A0A287VTF7 Ribonucleoside-diphosphate reductase in Hordeum vulgare

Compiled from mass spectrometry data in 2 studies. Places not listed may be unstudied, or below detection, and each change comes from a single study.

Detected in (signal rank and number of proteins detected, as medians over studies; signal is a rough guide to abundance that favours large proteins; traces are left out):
- root tip	no. 220 of 3900 (1 study)
- root	no. 640 of 1900 (1 study)
- shoot	no. 760 of 1800 (1 study)

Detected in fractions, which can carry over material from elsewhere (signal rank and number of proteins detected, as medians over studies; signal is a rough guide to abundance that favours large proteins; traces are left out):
- root tip, chromosome-depleted fraction	no. 150 of 4200 (1 study)
- root tip, chromosomes	no. 180 of 3400 (1 study)